At4g36190 (At4g36190), Arabidopsis thaliana [A4VCL8]

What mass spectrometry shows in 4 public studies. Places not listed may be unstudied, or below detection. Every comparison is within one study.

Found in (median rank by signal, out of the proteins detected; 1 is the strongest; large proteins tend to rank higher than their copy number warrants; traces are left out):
- seed	#4900 of 7800 (1 study)

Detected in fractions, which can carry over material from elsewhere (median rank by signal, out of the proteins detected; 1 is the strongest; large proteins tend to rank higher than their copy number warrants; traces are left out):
- seed, monosomes	#550 of 6300 (1 study)
- seed, polysomes	#820 of 5300 (1 study)

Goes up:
- seeds of Arabidopsis thaliana accession Cvi-0 vs seeds of Arabidopsis thaliana accession Col-0; Cvi-0 vs Col-0, imbibed seeds, monosomal fraction: 4.2× (n=3)

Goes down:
- apoplastic cell wall-associated proteins extracted with CaCl2 from rosettes of Arabidopsis thaliana accession Col-0; cold acclimation vs non-acclimated: 1.7× (n=4)
- apoplastic cell wall-associated proteins extracted with CaCl2 from rosettes of Arabidopsis thaliana accession N14; cold acclimation vs non-acclimated: 1.7× (n=4)
- whole seedlings of Arabidopsis thaliana Col-0 grown 3 days in the dark; 72 h white light vs 0 h (etiolated): 1.8× (n=3)
- whole seedlings of Arabidopsis thaliana Col-0 grown 3 days in the dark; 96 h white light vs 0 h (etiolated): 2.2× (n=3)